Chlorocebus sabaeus ARHGAP1 (Rho GTPase activating protein 1)

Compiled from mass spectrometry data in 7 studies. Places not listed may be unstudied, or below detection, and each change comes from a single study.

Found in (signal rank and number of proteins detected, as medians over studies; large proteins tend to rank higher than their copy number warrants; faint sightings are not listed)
  Vero E6 cells (Chlorocebus sabaeus with Severe acute respiratory syndrome coronavirus 2)	#450 of 2900 (6 studies, 410 to 2400)
  COS-7 cells	#1400 of 7900 (1 study)
  Vero E6 cells	#1400 of 5100 (2 studies, 1300 to 1500)